# ACSS1 Acetyl-coenzyme A synthetase in Canis lupus

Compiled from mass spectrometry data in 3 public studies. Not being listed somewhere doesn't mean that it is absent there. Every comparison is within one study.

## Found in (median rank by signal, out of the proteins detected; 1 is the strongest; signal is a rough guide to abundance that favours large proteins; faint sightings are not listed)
• mammary tumor: no. 180 of 2000 (1 study)
• endothelial colony-forming cells: no. 2300 of 7200 (1 study)

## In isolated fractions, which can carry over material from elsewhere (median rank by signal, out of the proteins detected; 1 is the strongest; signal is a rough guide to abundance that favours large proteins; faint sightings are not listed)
• jejunum, mucus: no. 980 of 3500 (1 study)